== Q9D9H8 – Mitochondrial protein C2orf69 homolog, Mus musculus ==

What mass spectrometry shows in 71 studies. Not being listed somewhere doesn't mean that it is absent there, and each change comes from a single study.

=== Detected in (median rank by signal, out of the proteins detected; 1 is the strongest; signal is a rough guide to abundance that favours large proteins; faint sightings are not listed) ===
- round spermatids | rank 2400 of 6100 (2 studies, 2100 to 2700)
- cortex | rank 2800 of 6700 (1 study)
- spinal cord | rank 2700 of 5400 (2 studies, 2100 to 3400)
- nucleus accumbens | rank 2700 of 5400 (1 study)
- MII oocytes | rank 2900 of 5200 (2 studies, 2100 to 3700)
- cortical neurons | rank 3400 of 6900 (3 studies, 1900 to 5100)
- midbrain | rank 2900 of 5100 (1 study)
- hippocampus | rank 3400 of 6700 (10 studies, middle half 3200 to 3900)
- late 2-cell embryo | rank 3000 of 5200 (2 studies, 2900 to 3200)
- spermatocytes | rank 3600 of 7000 (1 study)
- spinal cord macrophages | rank 4000 of 8400 (1 study)
- spinal cord neural stem cells | rank 3200 of 5400 (1 study)
- hypothalamus | rank 3600 of 6700 (4 studies, 1600 to 4600)
- blood myeloid cells | rank 3500 of 6000 (1 study)
- late 1-cell embryo | rank 3300 of 5200 (2 studies, 3200 to 3400)
- thalamus | rank 4300 of 8800 (1 study)
- cerebral cortex | rank 3900 of 7000 (5 studies, 2500 to 4800)
- liver | rank 3800 of 6400 (20 studies, middle half 3000 to 4300)
- prefrontal cortex | rank 3600 of 5600 (2 studies, 3400 to 3900)
- brain | rank 4200 of 7400 (11 studies, middle half 3700 to 4800)
- striatum | rank 4300 of 7800 (3 studies, 3100 to 4400)
- hippocampal neurons | rank 4500 of 8000 (1 study)
- astrocytes | rank 4100 of 6200 (1 study)
- microglia | rank 4800 of 7400 (1 study)
- kidney | rank 6400 of 11000 (1 study)
- subcutaneous adipose tissue | rank 6100 of 8700 (1 study)

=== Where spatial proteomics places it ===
- cytoplasm (UniProt gives mitochondrion) | liver

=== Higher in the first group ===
- GATA-2 -77 enhancer mutant vs wild type, in FACS-sorted blood progenitor cells from mice: 3-fold (n=3)
- T-cadherin siRNA vs control siRNA, in C2C12 mouse myotubes: 2-fold (n=4)
- p62 T352A knock-in vs p62 wild type, both with hepatocyte Atg7 knockout, in cytoplasmic fraction of livers from 3-month-old C57BL/6 mice: 1.6-fold
- cold (5 °C) vs thermoneutral (30 °C), 3 weeks, in subcutaneous white adipose tissue of male C57BL/6J mice: 2-fold (n=5)

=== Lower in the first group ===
- 8-cell embryo vs 4-cell embryo, in mouse oocytes and preimplantation embryos: 1.7-fold (n=3)
- postnatal day 15 vs day 10, in oocytes isolated from mouse ovaries: quantified only in P10 (n=6)

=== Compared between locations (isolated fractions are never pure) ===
- kidney vs brain, in Mus musculus: 1.7-fold lower (n=2)